# Membrane-fraction proteome of cultured bone marrow cells from Idh1/Npm1/Nras-mutant leukemic mice, vehicle 1 h (1 to 265 of 8494)

Bone marrow pooled from mice with Idh1 R132H, Npm1c and Nras G12D mutations, a model of acute myeloid leukemia, was cultured overnight and then given DMSO vehicle for 1 hour. Cells were split with a commercial kit into cytoplasmic and membrane fractions. This page covers the membrane fraction, which collects plasma membrane together with internal organelle membranes.

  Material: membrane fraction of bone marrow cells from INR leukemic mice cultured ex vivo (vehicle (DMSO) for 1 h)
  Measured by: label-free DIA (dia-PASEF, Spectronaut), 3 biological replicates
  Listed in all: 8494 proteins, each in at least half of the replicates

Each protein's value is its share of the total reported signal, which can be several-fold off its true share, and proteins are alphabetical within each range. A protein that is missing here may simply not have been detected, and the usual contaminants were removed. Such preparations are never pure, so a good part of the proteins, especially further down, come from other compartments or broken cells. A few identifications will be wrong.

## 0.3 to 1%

| gene name | protein id | description | known location |
| --- | --- | --- | --- |
| Actb | P60710 | Actin, cytoplasmic 1 | cytoplasm and cytoskeleton |
| Aldh2 | P47738 | Aldehyde dehydrogenase, mitochondrial | mitochondrion |
| Atp5f1a | Q03265 | ATP synthase F(1) complex subunit alpha, mitochondrial | mitochondrion and cell membrane |
| Atp5f1b | P56480 | ATP synthase F(1) complex catalytic subunit beta, mitochondrial | mitochondrion |
| Calr | P14211 | Calreticulin | endoplasmic reticulum and cytoplasm |
| Chil3 | O35744 | Chitinase-like protein 3 | secreted and rough endoplasmic reticulum lumen |
| Gapdh | P16858 | Glyceraldehyde-3-phosphate dehydrogenase | cytoplasm and cytosol |
| H1-3 | P43277 | Histone H1.3 | nucleus and chromosome |
| H2ac4/H2ac6/H2ac7/… | C0HKE1 | Histone H2A type 1-B | nucleus and chromosome |
| H2bc7/H2bc3/H2bc12/… | P10853 | Histone H2B type 1-F/J/L | nucleus and chromosome |
| H4c1 | P62806 | Histone H4 | nucleus and chromosome |
| Hsp90b1 | P08113 | Endoplasmin | endoplasmic reticulum and sarcoplasmic reticulum lumen |
| Hspa5 | P20029 | Endoplasmic reticulum chaperone BiP | endoplasmic reticulum and melanosome |
| Hspa8 | P63017 | Heat shock cognate 71 kDa protein | cytoplasm and melanosome |
| P4hb | P09103 | Protein disulfide-isomerase | endoplasmic reticulum and melanosome |
| Pdia3 | P27773 | Protein disulfide-isomerase A3 | endoplasmic reticulum and melanosome |
| Ppia | P17742 | Peptidyl-prolyl cis-trans isomerase A | cytoplasm and secreted |
| Slc25a5 | P51881 | ADP/ATP translocase 2 | mitochondrion and membrane |
| Vim | P20152 | Vimentin | cytoplasm and cytoskeleton |

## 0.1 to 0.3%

| symbol | accession | protein name | known location |
| --- | --- | --- | --- |
| Acaa2 | Q8BWT1 | 3-ketoacyl-CoA thiolase, mitochondrial | mitochondrion |
| Acadl | P51174 | Long-chain specific acyl-CoA dehydrogenase, mitochondrial | mitochondrion |
| Aco2 | Q99KI0 | Aconitate hydratase, mitochondrial | mitochondrion |
| Acta1 | P68134 | Actin, alpha skeletal muscle | cytoplasm and cytoskeleton |
| Actg1 | P63260 | Actin, cytoplasmic 2 | cytoplasm and cytoskeleton |
| Ak2 | Q9WTP6 | Adenylate kinase 2, mitochondrial | mitochondrion |
| Alb | P07724 | Albumin | secreted |
| Aldh1b1 | Q9CZS1 | Aldehyde dehydrogenase X, mitochondrial | mitochondrion |
| Aldoa | P05064 | Fructose-bisphosphate aldolase A | cytoplasm and myofibril |
| Alox5ap | P30355 | Arachidonate 5-lipoxygenase-activating protein | nucleus and endoplasmic reticulum |
| Anxa2 | P07356 | Annexin A2 | secreted and extracellular space |
| Arf1 | P84078 | ADP-ribosylation factor 1 | Golgi and synapse |
| Arl6ip5 | Q8R5J9 | PRA1 family protein 3 | endoplasmic reticulum and cell membrane |
| Arpc4 | P59999 | Actin-related protein 2/3 complex subunit 4 | cytoplasm and cytoskeleton |
| Atp1a1 | Q8VDN2 | Sodium/potassium-transporting ATPase subunit alpha-1 | cell membrane and basolateral cell membrane |
| Atp1b3 | P97370 | Sodium/potassium-transporting ATPase subunit beta-3 | apical cell membrane and basolateral cell membrane |
| Atp2a1 | Q8R429 | Sarcoplasmic/endoplasmic reticulum calcium ATPase 1 | endoplasmic reticulum and sarcoplasmic reticulum membrane |
| Atp2a2 | O55143 | Sarcoplasmic/endoplasmic reticulum calcium ATPase 2 | endoplasmic reticulum and sarcoplasmic reticulum membrane |
| Atp5f1c | Q91VR2 | ATP synthase F(1) complex subunit gamma, mitochondrial | mitochondrion |
| Atp5mf | P56135 | ATP synthase F(0) complex subunit f, mitochondrial | mitochondrion |
| Atp5mg | Q9CPQ8 | ATP synthase F(0) complex subunit g, mitochondrial | mitochondrion |
| Atp5pb | Q9CQQ7 | ATP synthase peripheral stalk subunit b, mitochondrial | mitochondrion |
| Atp5pd | Q9DCX2 | ATP synthase peripheral stalk subunit d, mitochondrial | mitochondrion |
| Atp5po | Q9DB20 | ATP synthase peripheral stalk subunit OSCP, mitochondrial | mitochondrion |
| B2m | P01887 | Beta-2-microglobulin | secreted |
| Canx | P35564 | Calnexin | endoplasmic reticulum and mitochondrion |
| Cd44 | P15379 | CD44 antigen | cell membrane and cell projection |
| Cdc42 | P60766 | Cell division control protein 42 homolog | cell membrane and midbody |
| Cfl1 | P18760 | Cofilin-1 | nucleus and cytoplasm |
| Chdh | Q8BJ64 | Choline dehydrogenase, mitochondrial | mitochondrion |
| Coro1a | O89053 | Coronin-1A | cytoplasm and cytoskeleton |
| Cox4i1 | P19783 | Cytochrome c oxidase subunit 4 isoform 1, mitochondrial | mitochondrion |
| Cox6b1 | P56391 | Cytochrome c oxidase subunit 6B1 | mitochondrion |
| Cox6c | Q9CPQ1 | Cytochrome c oxidase subunit 6C | mitochondrion |
| Cs | Q9CZU6 | Citrate synthase, mitochondrial | mitochondrion |
| Ctsb | P10605 | Cathepsin B | lysosome and melanosome |
| Ctsd | P18242 | Cathepsin D | lysosome and melanosome |
| Ctsg | P28293 | Cathepsin G | cell membrane and cytoplasmic granule |
| Cybb | Q61093 | NADPH oxidase 2 | cell membrane |
| Cycs | P62897 | Cytochrome c, somatic | mitochondrion |
| Ddost | O54734 | Dolichyl-diphosphooligosaccharide--protein glycosyltransferase 48 kDa subunit | endoplasmic reticulum |
| Ddx17 | Q501J6 | Probable ATP-dependent RNA helicase DDX17 | nucleus and nucleolus |
| Ddx39a | Q8VDW0 | ATP-dependent RNA helicase DDX39A | nucleus and cytoplasm |
| Ddx5 | Q61656 | Probable ATP-dependent RNA helicase DDX5 | nucleus and nucleolus |
| Dld | O08749 | Dihydrolipoyl dehydrogenase, mitochondrial | mitochondrion and nucleus |
| Eef1a1 | P10126 | Elongation factor 1-alpha 1 | cytoplasm and nucleus |
| Eef2 | P58252 | Elongation factor 2 | cytoplasm and nucleus |
| Eno1 | P17182 | Alpha-enolase | cytoplasm and cell membrane |
| Erap1 | Q9EQH2 | Endoplasmic reticulum aminopeptidase 1 | endoplasmic reticulum |
| Erp29 | P57759 | Endoplasmic reticulum resident protein 29 | endoplasmic reticulum and melanosome |
| Esyt1 | Q3U7R1 | Extended synaptotagmin-1 | endoplasmic reticulum and cell membrane |
| Etfa | Q99LC5 | Electron transfer flavoprotein subunit alpha, mitochondrial | mitochondrion |
| Etfb | Q9DCW4 | Electron transfer flavoprotein subunit beta | mitochondrion |
| F13a1 | Q8BH61 | Coagulation factor XIII A chain | cytoplasm and secreted |
| Fh | P97807 | Fumarate hydratase, mitochondrial | mitochondrion and cytoplasm |
| Flna | Q8BTM8 | Filamin-A | cytoplasm and cell cortex |
| Ganab | Q8BHN3 | Neutral alpha-glucosidase AB | endoplasmic reticulum and Golgi |
| Glud1 | P26443 | Glutamate dehydrogenase 1, mitochondrial | mitochondrion and endoplasmic reticulum |
| Gnai2 | P08752 | Guanine nucleotide-binding protein G(i) subunit alpha-2 | cytoplasm and cytoskeleton |
| Gnb2 | P62880 | Guanine nucleotide-binding protein G(I)/G(S)/G(T) subunit beta-2 | cytoplasm and perinuclear region |
| Got2 | P05202 | Aspartate aminotransferase, mitochondrial | mitochondrion and cell membrane |
| H1-1 | P43275 | Histone H1.1 | nucleus and chromosome |
| H1-2 | P15864 | Histone H1.2 | nucleus and chromosome |
| H1-4 | P43274 | Histone H1.4 | nucleus and chromosome |
| H1-5 | P43276 | Histone H1.5 | nucleus and chromosome |
| H2-Ab1 | P14483 | H-2 class II histocompatibility antigen, A beta chain | membrane |
| H2-D1 | P01899 | H-2 class I histocompatibility antigen, D-B alpha chain | membrane |
| H2-K1 | P01901 | H-2 class I histocompatibility antigen, K-B alpha chain | membrane |
| H3c1 | P68433 | Histone H3.1 | nucleus and chromosome |
| Hm13 | Q9D8V0 | Signal peptide peptidase | endoplasmic reticulum and membrane |
| Hnrnpa1 | P49312 | Heterogeneous nuclear ribonucleoprotein A1 | nucleus and cytoplasm |
| Hnrnpa2b1 | O88569 | Heterogeneous nuclear ribonucleoproteins A2/B1 | nucleus and nucleoplasm |
| Hnrnpa3 | Q8BG05 | Heterogeneous nuclear ribonucleoprotein A3 | nucleus |
| Hnrnpab | Q99020 | Heterogeneous nuclear ribonucleoprotein A/B | nucleus and cytoplasm |
| Hnrnpc | Q9Z204 | Heterogeneous nuclear ribonucleoproteins C1/C2 | nucleus |
| Hnrnpd | Q60668 | Heterogeneous nuclear ribonucleoprotein D0 | nucleus and cytoplasm |
| Hnrnpf | Q9Z2X1 | Heterogeneous nuclear ribonucleoprotein F | nucleus and nucleoplasm |
| Hnrnph1 | O35737 | Heterogeneous nuclear ribonucleoprotein H | nucleus and nucleoplasm |
| Hnrnpk | P61979 | Heterogeneous nuclear ribonucleoprotein K | cytoplasm and nucleus |
| Hnrnpm | Q9D0E1 | Heterogeneous nuclear ribonucleoprotein M | nucleus |
| Hnrnpu | Q8VEK3 | Heterogeneous nuclear ribonucleoprotein U | nucleus and chromosome |
| Hsd17b11 | Q9EQ06 | Estradiol 17-beta-dehydrogenase 11 | endoplasmic reticulum and lipid droplet |
| Hsd17b12 | O70503 | Very-long-chain 3-oxoacyl-CoA reductase | endoplasmic reticulum |
| Hsp90ab1 | P11499 | Heat shock protein HSP 90-beta | cytoplasm and melanosome |
| Hspa9 | P38647 | Stress-70 protein, mitochondrial | mitochondrion and nucleus |
| Hspd1 | P63038 | 60 kDa heat shock protein, mitochondrial | mitochondrion |
| Hspe1 | Q64433 | 10 kDa heat shock protein, mitochondrial | mitochondrion |
| Hyou1 | Q9JKR6 | Hypoxia up-regulated protein 1 | endoplasmic reticulum |
| Idh2 | P54071 | Isocitrate dehydrogenase [NADP], mitochondrial | mitochondrion |
| Idh3a | Q9D6R2 | Isocitrate dehydrogenase [NAD] subunit alpha, mitochondrial | mitochondrion |
| Itgam | P05555 | Integrin alpha-M | cell membrane and membrane raft |
| Itgb2 | P11835 | Integrin beta-2 | cell membrane and membrane raft |
| Khsrp | Q3U0V1 | Far upstream element-binding protein 2 | nucleus and cytoplasm |
| Lamp1 | P11438 | Lysosome-associated membrane glycoprotein 1 | lysosome and endosome membrane |
| Lbr | Q3U9G9 | Delta(14)-sterol reductase LBR | nucleus and cytoplasm |
| Lcp1 | Q61233 | Plastin-2 | cytoplasm and cytoskeleton |
| Lgals1 | P16045 | Galectin-1 | secreted and extracellular space |
| Lgals3 | P16110 | Galectin-3 | cytoplasm and nucleus |
| Lrrc59 | Q922Q8 | Leucine-rich repeat-containing protein 59 | microsome membrane and endoplasmic reticulum |
| Lsp1 | P19973 | Lymphocyte-specific protein 1 | cell membrane |
| Lyz2 | P08905 | Lysozyme C-2 | secreted |
| Mbp | P04370 | Myelin basic protein | myelin membrane and cytoplasm |
| Mdh2 | P08249 | Malate dehydrogenase, mitochondrial | mitochondrion |
| Mpo | P11247 | Myeloperoxidase | lysosome |
| Mpz | P27573 | Myelin protein P0 | cell membrane |
| Msn | P26041 | Moesin | cell membrane and cytoplasm |
| Mtco2 | P00405 | Cytochrome c oxidase subunit 2 | mitochondrion |
| Mthfd1l | Q3V3R1 | Monofunctional C1-tetrahydrofolate synthase, mitochondrial | mitochondrion |
| Myh9 | Q8VDD5 | Myosin-9 | cytoplasm and cytoskeleton |
| Napsa | O09043 | Napsin-A | secreted |
| Ncl | P09405 | Nucleolin | nucleus and nucleolus |
| Ndufa4 | Q62425 | Cytochrome c oxidase subunit NDUFA4 | mitochondrion |
| Ngp | O08692 | Neutrophilic granule protein | secreted and cytoplasmic granule |
| Npc2 | Q9Z0J0 | NPC intracellular cholesterol transporter 2 | secreted and endoplasmic reticulum |
| Oat | P29758 | Ornithine aminotransferase, mitochondrial | mitochondrion |
| Pabpc1 | P29341 | Polyadenylate-binding protein 1 | cytoplasm and stress granule |
| Pcbp1 | P60335 | Poly(rC)-binding protein 1 | nucleus and cytoplasm |
| Pcbp2 | Q61990 | Poly(rC)-binding protein 2 | nucleus and cytoplasm |
| Pdia4 | P08003 | Protein disulfide-isomerase A4 | endoplasmic reticulum and melanosome |
| Pdia6 | Q922R8 | Protein disulfide-isomerase A6 | endoplasmic reticulum and cell membrane |
| Pfn1 | P62962 | Profilin-1 | cytoplasm and cytoskeleton |
| Phb1 | P67778 | Prohibitin 1 | mitochondrion and nucleus |
| Phb2 | O35129 | Prohibitin-2 | mitochondrion and cytoplasm |
| Pkm | P52480 | Pyruvate kinase PKM | cytoplasm and nucleus |
| Plp1 | P60202 | Myelin proteolipid protein | cell membrane and myelin membrane |
| Por | P37040 | NADPH--cytochrome P450 reductase | endoplasmic reticulum |
| Ppib | P24369 | Peptidyl-prolyl cis-trans isomerase B | endoplasmic reticulum and melanosome |
| Prdx5 | P99029 | Peroxiredoxin-5, mitochondrial | mitochondrion and cytoplasm |
| Prkcsh | O08795 | Glucosidase 2 subunit beta | endoplasmic reticulum |
| Ptbp1 | P17225 | Polypyrimidine tract-binding protein 1 | nucleus |
| Ptma | P26350 | Prothymosin alpha | nucleus |
| Ptprc | P06800 | Receptor-type tyrosine-protein phosphatase C | cell membrane and membrane raft |
| Rab11b | P46638 | Ras-related protein Rab-11B | recycling endosome membrane and cytoplasmic vesicle |
| Rab1a | P62821 | Ras-related protein Rab-1A | Golgi and endoplasmic reticulum |
| Rab1b | Q9D1G1 | Ras-related protein Rab-1B | cytoplasm and membrane |
| Rab32 | Q9CZE3 | Ras-related protein Rab-32 | mitochondrion and cytoplasmic vesicle |
| Rab5c | P35278 | Ras-related protein Rab-5C | cell membrane and early endosome membrane |
| Rab7a | P51150 | Ras-related protein Rab-7a | cytoplasmic vesicle and phagosome membrane |
| Rac1 | P63001 | Ras-related C3 botulinum toxin substrate 1 | cell membrane and melanosome |
| Rac2 | Q05144 | Ras-related C3 botulinum toxin substrate 2 | cytoplasm and membrane |
| Ran | P62827 | GTP-binding nuclear protein Ran | nucleus and cytoplasm |
| Rap1b | Q99JI6 | Ras-related protein Rap-1b | cell membrane and cytoplasm |
| Rdx | P26043 | Radixin | cell membrane and cytoplasm |
| Rhog | P84096 | Rho-related GTP-binding protein RhoG | cell membrane |
| Rpl14 | Q9CR57 | Large ribosomal subunit protein eL14 | cytoplasm |
| Rpl18 | P35980 | Large ribosomal subunit protein eL18 | cytoplasm and cytosol |
| Rpl22 | P67984 | Large ribosomal subunit protein eL22 | cytoplasm |
| Rpl4 | Q9D8E6 | Large ribosomal subunit protein uL4 | cytoplasm |
| Rpl6 | P47911 | Large ribosomal subunit protein eL6 | cytoplasm and cytosol |
| Rpl7 | P14148 | Large ribosomal subunit protein uL30 | cytoplasm |
| Rpl8 | P62918 | Large ribosomal subunit protein uL2 | cytoplasm |
| Rplp2 | P99027 | Large ribosomal subunit protein P2 |  |
| Rpn1 | Q91YQ5 | Dolichyl-diphosphooligosaccharide--protein glycosyltransferase subunit 1 | endoplasmic reticulum |
| Rpn2 | Q9DBG6 | Dolichyl-diphosphooligosaccharide--protein glycosyltransferase subunit 2 | endoplasmic reticulum |
| Rps25 | P62852 | Small ribosomal subunit protein eS25 | cytoplasm |
| Rps27a | P62983 | Ubiquitin-ribosomal protein eS31 fusion protein | cytoplasm and nucleus |
| Rps8 | P62242 | Small ribosomal subunit protein eS8 | cytoplasm and membrane |
| Rpsa | P14206 | Small ribosomal subunit protein uS2 | cell membrane and cytoplasm |
| Rtn4 | Q99P72 | Reticulon-4 | endoplasmic reticulum and cell membrane |
| S100a10 | P08207 | Protein S100-A10 |  |
| S100a9 | P31725 | Protein S100-A9 | secreted and cytoplasm |
| Scp2 | P32020 | Sterol carrier protein 2 | cytoplasm and peroxisome |
| Sdha | Q8K2B3 | Succinate dehydrogenase [ubiquinone] flavoprotein subunit, mitochondrial | mitochondrion |
| Sdhb | Q9CQA3 | Succinate dehydrogenase [ubiquinone] iron-sulfur subunit, mitochondrial | mitochondrion |
| Shmt2 | Q9CZN7 | Serine hydroxymethyltransferase, mitochondrial | mitochondrion and cytoplasm |
| Slc25a3 | Q8VEM8 | Solute carrier family 25 member 3 | mitochondrion |
| Slc25a4 | P48962 | ADP/ATP translocase 1 | mitochondrion and membrane |
| Sod2 | P09671 | Superoxide dismutase [Mn], mitochondrial | mitochondrion |
| Spcs2 | Q9CYN2 | Signal peptidase complex subunit 2 | endoplasmic reticulum |
| Ssr1 | Q9CY50 | Translocon-associated protein subunit alpha | endoplasmic reticulum |
| Ssr4 | Q62186 | Translocon-associated protein subunit delta | endoplasmic reticulum |
| Stom | P54116 | Stomatin | cell membrane and cytoplasm |
| Suclg1 | Q9WUM5 | Succinate--CoA ligase [ADP/GDP-forming] subunit alpha, mitochondrial | mitochondrion |
| Tagln2 | Q9WVA4 | Transgelin-2 |  |
| Tapbp | Q9R233 | Tapasin | endoplasmic reticulum |
| Tkt | P40142 | Transketolase |  |
| Tln1 | P26039 | Talin-1 | cell projection and ruffle membrane |
| Tmed9 | Q99KF1 | Transmembrane emp24 domain-containing protein 9 | endoplasmic reticulum and Golgi |
| Tmpo | Q61029 | Lamina-associated polypeptide 2, isoforms beta/delta/epsilon/gamma | nucleus and chromosome |
| Tomm22 | Q9CPQ3 | Mitochondrial import receptor subunit TOM22 homolog | mitochondrion |
| Tor1aip1 | Q921T2 | Torsin-1A-interacting protein 1 | nucleus |
| Tuba1b | P05213 | Tubulin alpha-1B chain | cytoplasm and cytoskeleton |
| Tubb4b | P68372 | Tubulin beta-4B chain | cytoplasm and cytoskeleton |
| Tubb5 | P99024 | Tubulin beta-5 chain | cytoplasm and cytoskeleton |
| Txndc5 | Q91W90 | Thioredoxin domain-containing protein 5 | endoplasmic reticulum |
| Uggt1 | Q6P5E4 | UDP-glucose:glycoprotein glucosyltransferase 1 | endoplasmic reticulum |
| Ugt1a7 | Q6ZQM8 | UDP-glucuronosyltransferase 1A7 | endoplasmic reticulum |
| Uqcrc1 | Q9CZ13 | Cytochrome b-c1 complex subunit 1, mitochondrial | mitochondrion |
| Vdac1 | Q60932 | Non-selective voltage-gated ion channel VDAC1 | mitochondrion and cell membrane |
| Vdac2 | Q60930 | Non-selective voltage-gated ion channel VDAC2 | mitochondrion and membrane |
| Ywhaz | P63101 | 14-3-3 protein zeta/delta | cytoplasm and melanosome |

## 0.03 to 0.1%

| symbol | protein id | name | known location |
| --- | --- | --- | --- |
| Acat1 | Q8QZT1 | Acetyl-CoA acetyltransferase, mitochondrial | mitochondrion |
| Actbl2 | Q8BFZ3 | Beta-actin-like protein 2 | cytoplasm and cytoskeleton |
| Arl8b | Q9CQW2 | ADP-ribosylation factor-like protein 8B | late endosome membrane and lysosome |
| Atp2a3 | Q64518 | Sarcoplasmic/endoplasmic reticulum calcium ATPase 3 | endoplasmic reticulum and sarcoplasmic reticulum membrane |
| Atp5f1d | Q9D3D9 | ATP synthase F(1) complex subunit delta, mitochondrial | mitochondrion |
| Atp5if1 | O35143 | ATPase inhibitor, mitochondrial | mitochondrion |
| Atp5me | Q06185 | ATP synthase F(0) complex subunit e, mitochondrial | mitochondrion |
| Cd74 | P04441 | H-2 class II histocompatibility antigen gamma chain | late endosome and lysosome |
| Cox5a | P12787 | Cytochrome c oxidase subunit 5A, mitochondrial | mitochondrion |
| Ctsz | Q9WUU7 | Cathepsin Z | lysosome |
| Cyba | Q61462 | Cytochrome b-245 light chain | cell membrane |
| Cyc1 | Q9D0M3 | Cytochrome c1, heme protein, mitochondrial | mitochondrion |
| Dlst | Q9D2G2 | Dihydrolipoyllysine-residue succinyltransferase component of 2-oxoglutarate dehydrogenase complex, mitochondrial | mitochondrion and nucleus |
| Eif4a1 | P60843 | Eukaryotic initiation factor 4A-I | cytoplasm and perinuclear region |
| Ethe1 | Q9DCM0 | Persulfide dioxygenase ETHE1, mitochondrial | cytoplasm and nucleus |
| Gm2a | Q60648 | Ganglioside GM2 activator | lysosome |
| Gng12 | Q9DAS9 | Guanine nucleotide-binding protein G(I)/G(S)/G(O) subunit gamma-12 | cell membrane |
| Gpx1 | P11352 | Glutathione peroxidase 1 | cytoplasm and mitochondrion |
| Gsr | P47791 | Glutathione reductase, mitochondrial | mitochondrion and cytoplasm |
| Hadha | Q8BMS1 | Trifunctional enzyme subunit alpha, mitochondrial | mitochondrion |
| Hmox1 | P14901 | Heme oxygenase 1 | endoplasmic reticulum |
| Hnrnpl | Q8R081 | Heterogeneous nuclear ribonucleoprotein L | nucleus and nucleoplasm |
| Lamp2 | P17047 | Lysosome-associated membrane glycoprotein 2 | lysosome and endosome membrane |
| Ldha | P06151 | L-lactate dehydrogenase A chain | cytoplasm |
| Me2 | Q99KE1 | NAD-dependent malic enzyme, mitochondrial | mitochondrion |
| Mpeg1 | A1L314 | Macrophage-expressed gene 1 protein | cytoplasmic vesicle membrane and cytoplasmic vesicle |
| Ndufa13 | Q9ERS2 | NADH dehydrogenase [ubiquinone] 1 alpha subcomplex subunit 13 | mitochondrion and nucleus |
| Nme1 | P15532 | Nucleoside diphosphate kinase A | cytoplasm and nucleus |
| Nucb1 | Q02819 | Nucleobindin-1 | Golgi and cytoplasm |
| Pck2 | Q8BH04 | Phosphoenolpyruvate carboxykinase [GTP], mitochondrial | mitochondrion |
| Pgam1 | Q9DBJ1 | Phosphoglycerate mutase 1 |  |
| Pgk1 | P09411 | Phosphoglycerate kinase 1 | cytoplasm and cytosol |
| Prdx1 | P35700 | Peroxiredoxin-1 | cytoplasm |
| Prdx3 | P20108 | Thioredoxin-dependent peroxide reductase, mitochondrial | mitochondrion and cytoplasm |
| Rab27a | Q9ERI2 | Ras-related protein Rab-27A | membrane and melanosome |
| Rab2a | P53994 | Ras-related protein Rab-2A | endoplasmic reticulum and melanosome |
| Rab5a | Q9CQD1 | Ras-related protein Rab-5A | cell membrane and early endosome membrane |
| Rbm3 | O89086 | RNA-binding protein 3 | nucleus and cytoplasm |
| Rpl12 | P35979 | Large ribosomal subunit protein uL11 | cytoplasm |
| Rpl27a | P14115 | Large ribosomal subunit protein uL15 | cytoplasm |
| Rps18 | P62270 | Small ribosomal subunit protein uS13 | cytoplasm |
| Rps3 | P62908 | Small ribosomal subunit protein uS3 | cytoplasm and nucleus |
| Sec11a | Q9R0P6 | Signal peptidase complex catalytic subunit SEC11A | endoplasmic reticulum |
| Srsf2 | Q62093 | Serine/arginine-rich splicing factor 2 | nucleus and nucleoplasm |
| Srsf3 | P84104 | Serine/arginine-rich splicing factor 3 | nucleus and cytoplasm |
| Sting1 | Q3TBT3 | Stimulator of interferon genes protein | endoplasmic reticulum and cytoplasm |
| Surf4 | Q64310 | Surfeit locus protein 4 | endoplasmic reticulum and Golgi |
| Syncrip | Q7TMK9 | Heterogeneous nuclear ribonucleoprotein Q | nucleus and nucleoplasm |
| Tardbp | Q921F2 | TAR DNA-binding protein 43 | nucleus and cytoplasm |
| Tmed10 | Q9D1D4 | Transmembrane emp24 domain-containing protein 10 | endoplasmic reticulum and Golgi |
| Trap1 | Q9CQN1 | Heat shock protein 75 kDa, mitochondrial | mitochondrion |
| Tufm | Q8BFR5 | Elongation factor Tu, mitochondrial | mitochondrion |
| Uqcrc2 | Q9DB77 | Cytochrome b-c1 complex subunit 2, mitochondrial | mitochondrion |
| Vapa | Q9WV55 | Vesicle-associated membrane protein-associated protein A | endoplasmic reticulum and cell membrane |
| Vcp | Q01853 | Transitional endoplasmic reticulum ATPase | cytoplasm and cytosol |

Endoplasmic reticulum proteins (BiP, calreticulin, protein disulfide-isomerases, endoplasmin) and mitochondrial proteins (ATP synthase subunits, citrate synthase, Mdh2) dominate the top. This fits a fraction holding all cellular membranes rather than plasma membrane alone. Histones are also abundant, so nuclear material co-sediments, and myeloperoxidase reflects granulocytic cells in the marrow.